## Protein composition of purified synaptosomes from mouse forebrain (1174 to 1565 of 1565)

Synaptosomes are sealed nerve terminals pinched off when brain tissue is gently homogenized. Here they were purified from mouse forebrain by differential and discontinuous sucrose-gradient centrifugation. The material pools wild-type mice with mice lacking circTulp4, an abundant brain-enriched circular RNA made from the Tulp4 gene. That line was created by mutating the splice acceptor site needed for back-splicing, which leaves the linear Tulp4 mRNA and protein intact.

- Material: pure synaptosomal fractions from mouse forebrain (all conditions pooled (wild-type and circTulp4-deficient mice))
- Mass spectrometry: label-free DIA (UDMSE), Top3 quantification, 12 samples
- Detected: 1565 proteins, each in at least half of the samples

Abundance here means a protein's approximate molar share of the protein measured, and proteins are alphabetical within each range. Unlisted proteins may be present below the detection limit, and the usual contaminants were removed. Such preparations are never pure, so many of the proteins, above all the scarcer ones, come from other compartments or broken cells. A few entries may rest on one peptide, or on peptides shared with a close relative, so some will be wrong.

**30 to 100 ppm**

| Gene name | Protein id | Protein name |
| --- | --- | --- |
| Abhd10 | Q6PE15 | Palmitoyl-protein thioesterase ABHD10, mitochondrial |
| Abhd12 | Q99LR1 | Lysophosphatidylserine lipase ABHD12 |
| Acad8 | Q9D7B6 | Isobutyryl-CoA dehydrogenase, mitochondrial |
| Acadvl | P50544 | Very long-chain specific acyl-CoA dehydrogenase, mitochondrial |
| Acot2 | Q9QYR9 | Acyl-coenzyme A thioesterase 2, mitochondrial |
| Acsl1 | P41216 | Long-chain-fatty-acid--CoA ligase 1 |
| Actn2 | Q9JI91 | Alpha-actinin-2 |
| Actn3 | O88990 | Alpha-actinin-3 |
| Actr10 | Q9QZB7 | Actin-related protein 10 |
| Afg2a | Q3UMC0 | ATPase family gene 2 protein homolog A |
| Agfg1 | Q8K2K6 | Arf-GAP domain and FG repeat-containing protein 1 |
| Ahcy | P50247 | Adenosylhomocysteinase |
| Akr1b7 | P21300 | Aldo-keto reductase family 1 member B7 |
| Akr1b8 | P45377 | Aldose reductase-related protein 2 |
| Akr7a2 | Q8CG76 | Aflatoxin B1 aldehyde reductase member 2 |
| Aldh4a1 | Q8CHT0 | Delta-1-pyrroline-5-carboxylate dehydrogenase, mitochondrial |
| Aldob | Q91Y97 | Fructose-bisphosphate aldolase B |
| Alg2 | Q9DBE8 | Alpha-1,3/1,6-mannosyltransferase ALG2 |
| Alpk2 | Q91ZB0 | Alpha-protein kinase 2 |
| Ap3s1 | Q9DCR2 | AP-3 complex subunit sigma-1 |
| Apoe | P08226 | Apolipoprotein E |
| Apool | Q78IK4 | MICOS complex subunit Mic27 |
| Arhgap44 | Q5SSM3 | Rho GTPase-activating protein 44 |
| Arl3 | Q9WUL7 | ADP-ribosylation factor-like protein 3 |
| Armc1 | Q9D7A8 | Armadillo repeat-containing protein 1 |
| Arrb1 | Q8BWG8 | Beta-arrestin-1 |
| Asah1 | Q9WV54 | Acid ceramidase |
| Atp2a1 | Q8R429 | Sarcoplasmic/endoplasmic reticulum calcium ATPase 1 |
| Bcat1 | P24288 | Branched-chain-amino-acid aminotransferase, cytosolic |
| Bcs1l | Q9CZP5 | Mitochondrial chaperone BCS1 |
| Bdp1 | Q571C7 | Transcription factor TFIIIB component B'' homolog |
| Blvra | Q9CY64 | Biliverdin reductase A |
| Btbd17 | Q9DB72 | BTB/POZ domain-containing protein 17 |
| C2cd2l | Q80X80 | Phospholipid transfer protein C2CD2L |
| Cacybp | Q9CXW3 | Calcyclin-binding protein |
| Cadps2 | Q8BYR5 | Calcium-dependent secretion activator 2 |
| Calu | O35887 | Calumenin |
| Camk1 | Q91YS8 | Calcium/calmodulin-dependent protein kinase type 1 |
| Camk1d | Q8BW96 | Calcium/calmodulin-dependent protein kinase type 1D |
| Camk4 | P08414 | Calcium/calmodulin-dependent protein kinase type IV |
| Capns1 | O88456 | Calpain small subunit 1 |
| Capza1 | P47753 | F-actin-capping protein subunit alpha-1 |
| Ccdc65 | Q8VHI7 | Dynein regulatory complex subunit 2 |
| Cdc37 | Q61081 | Hsp90 co-chaperone Cdc37 |
| Cdc42bpg | Q80UW5 | Serine/threonine-protein kinase MRCK gamma |
| Cdc42ep4 | Q9JM96 | Cdc42 effector protein 4 |
| Cebpz | P53569 | CCAAT/enhancer-binding protein zeta |
| Cetn2 | Q9R1K9 | Centrin-2 |
| Chordc1 | Q9D1P4 | Cysteine and histidine-rich domain-containing protein 1 |
| Chp1 | P61022 | Calcineurin B homologous protein 1 |
| Cisd3 | B1AR13 | CDGSH iron-sulfur domain-containing protein 3, mitochondrial |
| Clybl | Q8R4N0 | Citramalyl-CoA lyase, mitochondrial |
| Cops6 | O88545 | COP9 signalosome complex subunit 6 |
| Cops7a | Q9CZ04 | COP9 signalosome complex subunit 7a |
| Cops8 | Q8VBV7 | COP9 signalosome complex subunit 8 |
| Cplx3 | Q8R1B5 | Complexin-3 |
| Cpne4 | Q8BLR2 | Copine-4 |
| Cpne8 | Q9DC53 | Copine-8 |
| Crkl | P47941 | Crk-like protein |
| Cryz | P47199 | Quinone oxidoreductase |
| Cuta | Q9CQ89 | Protein CutA |
| Cux1 | P70403 | Protein CASP |
| Dcst1 | Q059Y8 | E3 ubiquitin-protein ligase DCST1 |
| Ddah2 | Q99LD8 | Putative hydrolase DDAH2 |
| Denr | Q9CQJ6 | Density-regulated protein |
| Dnm2 | P39054 | Dynamin-2 |
| Dnpep | Q9Z2W0 | Aspartyl aminopeptidase |
| Doc2b | P70169 | Double C2-like domain-containing protein beta |
| Efhd1 | Q9D4J1 | EF-hand domain-containing protein D1 |
| Ehd1 | Q9WVK4 | EH domain-containing protein 1 |
| Ehd4 | Q9EQP2 | EH domain-containing protein 4 |
| Eif4a1 | P60843 | Eukaryotic initiation factor 4A-I |
| Eno3 | P21550 | Beta-enolase |
| Enoph1 | Q8BGB7 | Enolase-phosphatase E1 |
| Ensa | P60840 | Alpha-endosulfine |
| Epn3 | Q91W69 | Epsin-3 |
| Erlin2 | Q8BFZ9 | Erlin-2 |
| Fgf12 | P61329 | Fibroblast growth factor 12 |
| Fgfr2 | P21803 | Fibroblast growth factor receptor 2 |
| Fgfr3 | Q61851 | Fibroblast growth factor receptor 3 |
| Fhl1 | P97447 | Four and a half LIM domains protein 1 |
| Fth1 | P09528 | Ferritin heavy chain |
| Fyn | P39688 | Tyrosine-protein kinase Fyn |
| G6pdx | Q00612 | Glucose-6-phosphate 1-dehydrogenase X |
| Gabarapl1 | Q8R3R8 | Gamma-aminobutyric acid receptor-associated protein-like 1 |
| Gabbr1 | Q9WV18 | Gamma-aminobutyric acid type B receptor subunit 1 |
| Gabrb1 | P50571 | Gamma-aminobutyric acid receptor subunit beta-1 |
| Gdpd1 | Q9CRY7 | Lysophospholipase D GDPD1 |
| Gfap | P03995 | Glial fibrillary acidic protein |
| Gna12 | P27600 | Guanine nucleotide-binding protein subunit alpha-12 |
| Gnai3 | Q9DC51 | Guanine nucleotide-binding protein G(i) subunit alpha-3 |
| Gng10 | Q9CXP8 | Guanine nucleotide-binding protein G(I)/G(S)/G(O) subunit gamma-10 |
| Grin2b | Q01097 | Glutamate receptor ionotropic, NMDA 2B |
| Grm2 | Q14BI2 | Metabotropic glutamate receptor 2 |
| Gstk1 | Q9DCM2 | Glutathione S-transferase kappa 1 |
| Gstm2 | P15626 | Glutathione S-transferase Mu 2 |
| Gstp2 | P46425 | Glutathione S-transferase P 2 |
| Guk1 | Q64520 | Guanylate kinase |
| Hdhd3 | Q9CYW4 | Haloacid dehalogenase-like hydrolase domain-containing protein 3 |
| Hk2 | O08528 | Hexokinase-2 |
| Hk3 | Q3TRM8 | Hexokinase-3 |
| Hmox2 | O70252 | Heme oxygenase 2 |
| Hnmt | Q91VF2 | Histamine N-methyltransferase |
| Hsd17b8 | P50171 | (3R)-3-hydroxyacyl-CoA dehydrogenase |
| Hspa1a | Q61696 | Heat shock 70 kDa protein 1A |
| Hspa1l | P16627 | Heat shock 70 kDa protein 1-like |
| Hycc2 | Q8C729 | Hyccin 2 |
| Inpp1 | P49442 | Inositol polyphosphate 1-phosphatase |
| Ipo5 | Q8BKC5 | Importin-5 |
| Itpka | Q8R071 | Inositol-trisphosphate 3-kinase A |
| Kbtbd11 | Q8BNW9 | Kelch repeat and BTB domain-containing protein 11 |
| Kcna1 | P16388 | Potassium voltage-gated channel subfamily A member 1 |
| Kcnip4 | Q6PHZ8 | Kv channel-interacting protein 4 |
| Kcnma1 | Q08460 | Calcium-activated potassium channel subunit alpha-1 |
| Kif1a | P33173 | Kinesin-like protein KIF1A |
| Kif5a | P33175 | Kinesin heavy chain isoform 5A |
| Kif5b | Q61768 | Kinesin-1 heavy chain |
| Krt18 | P05784 | Keratin, type I cytoskeletal 18 |
| Krt19 | P19001 | Keratin, type I cytoskeletal 19 |
| Krt7 | Q9DCV7 | Keratin, type II cytoskeletal 7 |
| Lcp1 | Q61233 | Plastin-2 |
| Ldhc | P00342 | L-lactate dehydrogenase C chain |
| Lin7b | O88951 | Protein lin-7 homolog B |
| Lynx1 | P0DP60 | Ly-6/neurotoxin-like protein 1 |
| Lypla1 | P97823 | Acyl-protein thioesterase 1 |
| Lyrm4 | Q8K215 | LYR motif-containing protein 4 |
| Mapk4 | Q6P5G0 | Mitogen-activated protein kinase 4 |
| Mapk9 | Q9WTU6 | Mitogen-activated protein kinase 9 |
| Mccc2 | Q3ULD5 | Methylcrotonoyl-CoA carboxylase beta chain, mitochondrial |
| Mcts1 | Q9DB27 | Malignant T-cell-amplified sequence 1 |
| Micu1 | Q8VCX5 | Calcium uptake protein 1, mitochondrial |
| Mlc1 | Q8VHK5 | Membrane protein MLC1 |
| Mpp3 | O88910 | MAGUK p55 subfamily member 3 |
| Mras | O08989 | Ras-related protein M-Ras |
| Mrrf | Q9D6S7 | Ribosome-recycling factor, mitochondrial |
| Msn | P26041 | Moesin |
| Mtres1 | Q9CQF4 | Mitochondrial transcription rescue factor 1 |
| Myadm | O35682 | Myeloid-associated differentiation marker |
| Nae1 | Q8VBW6 | NEDD8-activating enzyme E1 regulatory subunit |
| Nceh1 | Q8BLF1 | Neutral cholesterol ester hydrolase 1 |
| Nde1 | Q9CZA6 | Nuclear distribution protein nudE homolog 1 |
| Ndufaf3 | Q9JKL4 | NADH dehydrogenase [ubiquinone] 1 alpha subcomplex assembly factor 3 |
| Nfs1 | Q9Z1J3 | Cysteine desulfurase |
| Nit1 | Q8VDK1 | Deaminated glutathione amidase |
| Nlgn1 | Q99K10 | Neuroligin-1 |
| Nol3 | Q9D1X0 | Nucleolar protein 3 |
| Nras | P08556 | GTPase NRas |
| Nrn1 | Q8CFV4 | Neuritin |
| Nudt2 | P56380 | Bis(5'-nucleosyl)-tetraphosphatase [asymmetrical] |
| Nutf2 | P61971 | Nuclear transport factor 2 |
| Ogn | Q62000 | Mimecan |
| Opa3 | Q505D7 | Optic atrophy 3 protein homolog |
| Oxsr1 | Q6P9R2 | Serine/threonine-protein kinase OSR1 |
| Pak2 | Q8CIN4 | Serine/threonine-protein kinase PAK 2 |
| Pcbp2 | Q61990 | Poly(rC)-binding protein 2 |
| Pcnx3 | Q8VI59 | Pecanex-like protein 3 |
| Pcyt2 | Q922E4 | Ethanolamine-phosphate cytidylyltransferase |
| Pdap1 | Q3UHX2 | 28 kDa heat- and acid-stable phosphoprotein |
| Pde4dip | Q80YT7 | Myomegalin |
| Pdia6 | Q922R8 | Protein disulfide-isomerase A6 |
| Pdk1 | Q8BFP9 | [Pyruvate dehydrogenase (acetyl-transferring)] kinase isozyme 1, mitochondrial |
| Pfdn1 | Q9CWM4 | Prefoldin subunit 1 |
| Pfdn5 | Q9WU28 | Prefoldin subunit 5 |
| Pgam2 | O70250 | Phosphoglycerate mutase 2 |
| Pgam5 | Q8BX10 | Serine/threonine-protein phosphatase PGAM5, mitochondrial |
| Pgrmc2 | Q80UU9 | Membrane-associated progesterone receptor component 2 |
| Phactr1 | Q2M3X8 | Phosphatase and actin regulator 1 |
| Phpt1 | Q9DAK9 | 14 kDa phosphohistidine phosphatase |
| Pkdrej | Q9Z0T6 | Polycystin family receptor for egg jelly |
| Plpp3 | Q99JY8 | Phospholipid phosphatase 3 |
| Plppr4 | Q7TME0 | Phospholipid phosphatase-related protein type 4 |
| Plxna1 | P70206 | Plexin-A1 |
| Pmm1 | O35621 | Phosphomannomutase 1 |
| Pnp | P23492 | Purine nucleoside phosphorylase |
| Ppif | Q99KR7 | Peptidyl-prolyl cis-trans isomerase F, mitochondrial |
| Ppm1a | P49443 | Protein phosphatase 1A |
| Ppp2r2d | Q925E7 | Serine/threonine-protein phosphatase 2A 55 kDa regulatory subunit B delta isoform |
| Ppp3cc | P48455 | Serine/threonine-protein phosphatase 2B catalytic subunit gamma isoform |
| Ppp3r2 | Q63811 | Calcineurin subunit B type 2 |
| Prep | Q9QUR6 | Prolyl endopeptidase |
| Prkcd | P28867 | Protein kinase C delta type |
| Prkch | P23298 | Protein kinase C eta type |
| Prkcq | Q02111 | Protein kinase C theta type |
| Prpsap2 | Q8R574 | Phosphoribosyl pyrophosphate synthase-associated protein 2 |
| Psma4 | Q9R1P0 | Proteasome subunit alpha type-4 |
| Psmc6 | P62334 | 26S proteasome regulatory subunit 10B |
| Psmd11 | Q8BG32 | 26S proteasome non-ATPase regulatory subunit 11 |
| Psmd2 | Q8VDM4 | 26S proteasome non-ATPase regulatory subunit 2 |
| Psmd3 | P14685 | 26S proteasome non-ATPase regulatory subunit 3 |
| Psmd4 | O35226 | 26S proteasome non-ATPase regulatory subunit 4 |
| Ptges2 | Q8BWM0 | Prostaglandin E synthase 2 |
| Ptgr3 | Q8BGC4 | Prostaglandin reductase-3 |
| Ptrh2 | Q8R2Y8 | Peptidyl-tRNA hydrolase 2, mitochondrial |
| Pygl | Q9ET01 | Glycogen phosphorylase, liver form |
| Rab2b | P59279 | Ras-related protein Rab-2B |
| Rab33b | O35963 | Ras-related protein Rab-33B |
| Rab37 | Q9JKM7 | Ras-related protein Rab-37 |
| Rab39b | Q8BHC1 | Ras-related protein Rab-39B |
| Rab3gap2 | Q8BMG7 | Rab3 GTPase-activating protein non-catalytic subunit |
| Rab4a | P56371 | Ras-related protein Rab-4A |
| Rab4b | Q91ZR1 | Ras-related protein Rab-4B |
| Rab8a | P55258 | Ras-related protein Rab-8A |
| Rap1gap2 | Q5SVL6 | Rap1 GTPase-activating protein 2 |
| Rap2c | Q8BU31 | Ras-related protein Rap-2c |
| Rb1cc1 | Q9ESK9 | RB1-inducible coiled-coil protein 1 |
| Rdh14 | Q9ERI6 | Retinol dehydrogenase 14 |
| Rdx | P26043 | Radixin |
| Rgs7bp | Q8BQP9 | Regulator of G-protein signaling 7-binding protein |
| Rhog | P84096 | Rho-related GTP-binding protein RhoG |
| Rnh1 | Q91VI7 | Ribonuclease inhibitor |
| Rpl11 | Q9CXW4 | Large ribosomal subunit protein uL5 |
| Rpl21 | O09167 | Large ribosomal subunit protein eL21 |
| Rpl22 | P67984 | Large ribosomal subunit protein eL22 |
| Rpl27a | P14115 | Large ribosomal subunit protein uL15 |
| Rpl31 | P62900 | Large ribosomal subunit protein eL31 |
| Rpl32 | P62911 | Large ribosomal subunit protein eL32 |
| Rpl4 | Q9D8E6 | Large ribosomal subunit protein uL4 |
| Rpl6 | P47911 | Large ribosomal subunit protein eL6 |
| Rpl7a | P12970 | Large ribosomal subunit protein eL8 |
| Rpl8 | P62918 | Large ribosomal subunit protein uL2 |
| Rplp1 | P47955 | Large ribosomal subunit protein P1 |
| Rplp2 | P99027 | Large ribosomal subunit protein P2 |
| Rpn1 | Q91YQ5 | Dolichyl-diphosphooligosaccharide--protein glycosyltransferase subunit 1 |
| Rpn2 | Q9DBG6 | Dolichyl-diphosphooligosaccharide--protein glycosyltransferase subunit 2 |
| Rps10 | P63325 | Small ribosomal subunit protein eS10 |
| Rps14 | P62264 | Small ribosomal subunit protein uS11 |
| Rps20 | P60867 | Small ribosomal subunit protein uS10 |
| Sacm1l | Q9EP69 | Phosphatidylinositol-3-phosphatase SAC1 |
| Sar1a | P36536 | Small COPII coat GTPase SAR1A |
| Scg2 | Q03517 | Secretogranin-2 |
| Sdr39u1 | Q5M8N4 | Epimerase family protein SDR39U1 |
| Septin1 | P42209 | Septin-1 |
| Serpinb6 | Q60854 | Serpin B6 |
| Setd7 | Q8VHL1 | Histone-lysine N-methyltransferase SETD7 |
| Sgtb | Q8VD33 | Small glutamine-rich tetratricopeptide repeat-containing protein beta |
| Sh3bgrl3 | Q91VW3 | SH3 domain-binding glutamic acid-rich-like protein 3 |
| Sh3gl3 | Q62421 | Endophilin-A3 |
| Shmt2 | Q9CZN7 | Serine hydroxymethyltransferase, mitochondrial |
| Skint6 | A7XUZ6 | Selection and upkeep of intraepithelial T-cells protein 6 |
| Slc25a10 | Q9QZD8 | Mitochondrial dicarboxylate carrier |
| Slc25a42 | Q8R0Y8 | Mitochondrial coenzyme A transporter SLC25A42 |
| Slc25a46 | Q9CQS4 | Mitochondrial outer membrane protein SLC25A46 |
| Slc25a51 | Q5HZI9 | Mitochondrial nicotinamide adenine dinucleotide transporter SLC25A51 |
| Slc4a8 | Q8JZR6 | Electroneutral sodium bicarbonate exchanger 1 |
| Slirp | Q9D8T7 | SRA stem-loop-interacting RNA-binding protein, mitochondrial |
| Sms | P97355 | Spermine synthase |
| Snx1 | Q9WV80 | Sorting nexin-1 |
| Snx4 | Q91YJ2 | Sorting nexin-4 |
| Src | P05480 | Proto-oncogene tyrosine-protein kinase Src |
| Sri | Q6P069 | Sorcin |
| Srm | Q64674 | Spermidine synthase |
| Strap | Q9Z1Z2 | Serine-threonine kinase receptor-associated protein |
| Strn3 | Q9ERG2 | Striatin-3 |
| Sult4a1 | P63046 | Sulfotransferase 4A1 |
| Sv2c | Q69ZS6 | Synaptic vesicle glycoprotein 2C |
| Syn3 | Q8JZP2 | Synapsin-3 |
| Synm | Q70IV5 | Synemin |
| Syt12 | Q920N7 | Synaptotagmin-12 |
| Tbc1d8b | A3KGB4 | TBC1 domain family member 8B |
| Tfrc | Q62351 | Transferrin receptor protein 1 |
| Th | P24529 | Tyrosine 3-monooxygenase |
| Timm10b | Q9WV96 | Mitochondrial import inner membrane translocase subunit Tim10 B |
| Tmed2 | Q9R0Q3 | Transmembrane emp24 domain-containing protein 2 |
| Tmed9 | Q99KF1 | Transmembrane emp24 domain-containing protein 9 |
| Tmod2 | Q9JKK7 | Tropomodulin-2 |
| Tmx2 | Q9D710 | Thioredoxin-related transmembrane protein 2 |
| Tom1 | O88746 | Target of Myb1 membrane trafficking protein |
| Tppp3 | Q9CRB6 | Tubulin polymerization-promoting protein family member 3 |
| Tpr | F6ZDS4 | Nucleoprotein TPR |
| Trappc3 | O55013 | Trafficking protein particle complex subunit 3 |
| Trim2 | Q9ESN6 | Tripartite motif-containing protein 2 |
| Trim23 | Q8BGX0 | E3 ubiquitin-protein ligase TRIM23 |
| Ttc7b | E9Q6P5 | Tetratricopeptide repeat protein 7B |
| Txn | P10639 | Thioredoxin |
| Txn2 | P97493 | Thioredoxin, mitochondrial |
| Txnrd1 | Q9JMH6 | Thioredoxin reductase 1, cytoplasmic |
| Uba1y | P31254 | Ubiquitin-like modifier-activating enzyme 1 Y |
| Ubxn6 | Q99PL6 | UBX domain-containing protein 6 |
| Unc13a | Q4KUS2 | Protein unc-13 homolog A |
| Unc13c | Q8K0T7 | Protein unc-13 homolog C |
| Uqcc2 | Q9CQY6 | Ubiquinol-cytochrome c reductase complex assembly factor 2 |
| Usp24 | B1AY13 | Ubiquitin carboxyl-terminal hydrolase 24 |
| Vbp1 | P61759 | Prefoldin subunit 3 |
| Vta1 | Q9CR26 | Vacuolar protein sorting-associated protein VTA1 homolog |
| Wnk1 | P83741 | Serine/threonine-protein kinase WNK1 |
| Wrn | O09053 | Bifunctional 3'-5' exonuclease/ATP-dependent helicase WRN |
| Ythdc2 | B2RR83 | 3'-5' RNA helicase YTHDC2 |
| Zc2hc1a | Q8BJH1 | Zinc finger C2HC domain-containing protein 1A |

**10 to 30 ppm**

| Gene name | Protein id | Protein |
| --- | --- | --- |
| Acbd6 | Q9D061 | Acyl-CoA-binding domain-containing protein 6 |
| Akr1c13 | Q8VC28 | Aldo-keto reductase family 1 member C13 |
| Aldh1a7 | O35945 | Aldehyde dehydrogenase, cytosolic 1 |
| Ankrd17 | Q99NH0 | Ankyrin repeat domain-containing protein 17 |
| Ano1 | Q8BHY3 | Anoctamin-1 |
| Apc2 | Q9Z1K7 | Adenomatous polyposis coli protein 2 |
| Arhgdib | Q61599 | Rho GDP-dissociation inhibitor 2 |
| Arpc1b | Q9WV32 | Actin-related protein 2/3 complex subunit 1B |
| Cct6b | Q61390 | T-complex protein 1 subunit zeta-2 |
| Ckm | P07310 | Creatine kinase M-type |
| Cpne2 | P59108 | Copine-2 |
| Cpne9 | Q1RLL3 | Copine-9 |
| Ddx3x | Q62167 | ATP-dependent RNA helicase DDX3X |
| Eif5a2 | Q8BGY2 | Eukaryotic translation initiation factor 5A-2 |
| Elob | P62869 | Elongin-B |
| Fgfr1 | P16092 | Fibroblast growth factor receptor 1 |
| Flt1 | P35969 | Vascular endothelial growth factor receptor 1 |
| Flt4 | P35917 | Vascular endothelial growth factor receptor 3 |
| Gapdhs | Q64467 | Glyceraldehyde-3-phosphate dehydrogenase, testis-specific |
| Gatd1 | Q8BFQ8 | Glutamine amidotransferase-like class 1 domain-containing protein 1 |
| Gls2 | Q571F8 | Glutaminase liver isoform, mitochondrial |
| Gnat2 | P50149 | Guanine nucleotide-binding protein G(t) subunit alpha-2 |
| Gnat3 | Q3V3I2 | Guanine nucleotide-binding protein G(t) subunit alpha-3 |
| Gnb3 | Q61011 | Guanine nucleotide-binding protein G(I)/G(S)/G(T) subunit beta-3 |
| Gria4 | Q9Z2W8 | Glutamate receptor 4 |
| Gstm3 | P19639 | Glutathione S-transferase Mu 3 |
| Gstm6 | O35660 | Glutathione S-transferase Mu 6 |
| Hck | P08103 | Tyrosine-protein kinase HCK |
| Hspa12b | Q9CZJ2 | Heat shock 70 kDa protein 12B |
| Hspa1b | P17879 | Heat shock 70 kDa protein 1B |
| Jup | Q02257 | Junction plakoglobin |
| Katnal2 | Q9D3R6 | Katanin p60 ATPase-containing subunit A-like 2 |
| Kcnip1 | Q9JJ57 | A-type potassium channel modulatory protein KCNIP1 |
| Kif16b | B1AVY7 | Kinesin-like protein KIF16B |
| Kit | P05532 | Mast/stem cell growth factor receptor Kit |
| Krt8 | P11679 | Keratin, type II cytoskeletal 8 |
| Lamtor1 | Q9CQ22 | Ragulator complex protein LAMTOR1 |
| Lck | P06240 | Proto-oncogene tyrosine-protein kinase LCK |
| Mak | Q04859 | Serine/threonine-protein kinase MAK |
| Mcf2l | Q64096 | Guanine nucleotide exchange factor DBS |
| Mtmr1 | Q9Z2C4 | Phosphatidylinositol-3-phosphate phosphatase MTMR1 |
| Nt5m | Q8VCE6 | 5'(3')-deoxyribonucleotidase, mitochondrial |
| Pgk2 | P09041 | Phosphoglycerate kinase 2 |
| Pklr | P53657 | Pyruvate kinase PKLR |
| Pmpcb | Q9CXT8 | Mitochondrial-processing peptidase subunit beta |
| Ppp2r1b | Q7TNP2 | Serine/threonine-protein phosphatase 2A 65 kDa regulatory subunit A beta isoform |
| Ppp2r2b | Q6ZWR4 | Serine/threonine-protein phosphatase 2A 55 kDa regulatory subunit B beta isoform |
| Prps2 | Q9CS42 | Ribose-phosphate pyrophosphokinase 2 |
| Psma8 | Q9CWH6 | Proteasome subunit alpha type-8 |
| Rab15 | Q8K386 | Ras-related protein Rab-15 |
| Rab23 | P35288 | Ras-related protein Rab-23 |
| Rab30 | Q923S9 | Ras-related protein Rab-30 |
| Rab43 | Q8CG50 | Ras-related protein Rab-43 |
| Rhoc | Q62159 | Rho-related GTP-binding protein RhoC |
| Rilp | Q5ND29 | Rab-interacting lysosomal protein |
| Rpl9 | P51410 | Large ribosomal subunit protein uL6 |
| Rps17 | P63276 | Small ribosomal subunit protein eS17 |
| Rps2 | P25444 | Small ribosomal subunit protein uS5 |
| Rps24 | P62849 | Small ribosomal subunit protein eS24 |
| Rpsa | P14206 | Small ribosomal subunit protein uS2 |
| Rras2 | P62071 | Ras-related protein R-Ras2 |
| Septin10 | Q8C650 | Septin-10 |
| Septin14 | Q9DA97 | Septin-14 |
| Serbp1 | Q9CY58 | SERPINE1 mRNA-binding protein 1 |
| Sfn | O70456 | 14-3-3 protein sigma |
| Slc25a31 | Q3V132 | ADP/ATP translocase 4 |
| Slc27a4 | Q91VE0 | Long-chain fatty acid transport protein 4 |
| Smarce1 | O54941 | SWI/SNF-related matrix-associated actin-dependent regulator of chromatin subfamily E member 1 |
| Snap29 | Q9ERB0 | Synaptosomal-associated protein 29 |
| Sncg | Q9Z0F7 | Gamma-synuclein |
| Snx3 | O70492 | Sorting nexin-3 |
| Stxbp2 | Q64324 | Syntaxin-binding protein 2 |
| Suclg2 | Q9Z2I8 | Succinate--CoA ligase [GDP-forming] subunit beta, mitochondrial |
| Surf4 | Q64310 | Surfeit locus protein 4 |
| Syt5 | Q9R0N5 | Synaptotagmin-5 |
| Tbcb | Q9D1E6 | Tubulin-folding cofactor B |
| Tiam2 | Q6ZPF3 | Rho guanine nucleotide exchange factor TIAM2 |
| Tiprl | Q8BH58 | TIP41-like protein |
| Ube4b | Q9ES00 | Ubiquitin conjugation factor E4 B |
| Ubqln4 | Q99NB8 | Ubiquilin-4 |
| Wasf3 | Q8VHI6 | Actin-binding protein WASF3 |
| Yes1 | Q04736 | Tyrosine-protein kinase Yes |
| Zswim6 | Q80TB7 | Zinc finger SWIM domain-containing protein 6 |

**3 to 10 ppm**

| Gene | Accession | Protein |
| --- | --- | --- |
| Acot10 | Q32MW3 | Acyl-coenzyme A thioesterase 10, mitochondrial |
| Bin2 | D3Z6Q9 | Bridging integrator 2 |
| Cdk16 | Q04735 | Cyclin-dependent kinase 16 |
| Ckmt2 | Q6P8J7 | Creatine kinase S-type, mitochondrial |
| Ctbp2 | P56546 | C-terminal-binding protein 2 |
| Fgr | P14234 | Tyrosine-protein kinase Fgr |
| Gnat1 | P20612 | Guanine nucleotide-binding protein G(t) subunit alpha-1 |
| Kcna10 | B2RQA1 | Potassium voltage-gated channel subfamily A member 10 |
| Kcna3 | P16390 | Potassium voltage-gated channel subfamily A member 3 |
| Lyn | P25911 | Tyrosine-protein kinase Lyn |
| Mapk15 | Q80Y86 | Mitogen-activated protein kinase 15 |
| Pals1 | Q9JLB2 | Protein PALS1 |
| Pank4 | Q80YV4 | 4'-phosphopantetheine phosphatase |
| Prdx4 | O08807 | Peroxiredoxin-4 |
| Rab39a | Q8BHD0 | Ras-related protein Rab-39A |
| Ralb | Q9JIW9 | Ras-related protein Ral-B |
| Snap23 | O09044 | Synaptosomal-associated protein 23 |
| Stx2 | Q00262 | Syntaxin-2 |
| Tagln2 | Q9WVA4 | Transgelin-2 |
| Thoc5 | Q8BKT7 | THO complex subunit 5 homolog |
| Vamp3 | P63024 | Vesicle-associated membrane protein 3 |